## Caenorhabditis elegans CELE_Y71H2AM.11 Peptidase M20 dimerisation domain-containing protein

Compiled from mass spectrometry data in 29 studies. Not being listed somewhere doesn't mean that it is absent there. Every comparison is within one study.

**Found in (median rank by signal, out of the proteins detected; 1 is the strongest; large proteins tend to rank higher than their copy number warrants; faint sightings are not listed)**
  dauer larva — rank 450 of 3100 (1 study)
  gonad — rank 500 of 2500 (1 study)
  young adult — rank 770 of 4900 (3 studies, 660 to 1500)
  larva — rank 630 of 3300 (1 study)
  whole animal — rank 780 of 4700 (4 studies, 490 to 1100)
  whole organism — rank 820 of 4100 (6 studies, 560 to 1600)
  whole body — rank 820 of 3300 (8 studies, middle half 540 to 1000)
  adult worm — rank 660 of 2100 (1 study)
  L4 larva — rank 610 of 1700 (1 study)
  intestine — rank 750 of 2100 (1 study)
  embryo — rank 780 of 1900 (1 study)
  whole worm — rank 910 of 1400 (1 study)

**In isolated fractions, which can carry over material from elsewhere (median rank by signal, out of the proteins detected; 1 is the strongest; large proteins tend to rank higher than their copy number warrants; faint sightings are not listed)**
  whole-animal lysate, soluble fraction — rank 520 of 4000 (1 study)
  whole-animal lysate, insoluble fraction — rank 590 of 2700 (1 study)
  whole animal, insoluble fraction — rank 820 of 3900 (1 study)

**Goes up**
  mobility class C vs mobility class A — single whole aged Caenorhabditis elegans worms — 1.7x (n=10)
  mobility class C vs mobility class B — single whole aged Caenorhabditis elegans worms — 1.7x (n=10)
  daf-2(e1370) vs wild type, both at day 15 of adulthood — whole adult C. elegans worms — 2.1x (n=4)

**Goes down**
  adult day 10 vs adult day 1 — single whole adult Caenorhabditis elegans worms — 1.7x (n=10)
  adult day 5 vs adult day 1 — single whole adult Caenorhabditis elegans worms — 1.7x (n=11)
  L3 larvae (exiting dauer) vs dauer larvae — whole daf-2(e1370) mutant Caenorhabditis elegans larvae — 1.6x (n=3)
  day 15 vs day 1 of adulthood, wild type — whole adult C. elegans worms — 1.8x (n=4)